== Xenopus tropicalis psme3, Proteasome activator subunit 3 ==

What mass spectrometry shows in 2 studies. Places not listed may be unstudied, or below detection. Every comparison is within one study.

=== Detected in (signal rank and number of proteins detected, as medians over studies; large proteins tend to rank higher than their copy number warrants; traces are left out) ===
• embryo	#910 of 1900 (1 study)
• toe tip with claw	#1300 of 2100 (1 study)
• toe tip	#1400 of 2300 (1 study)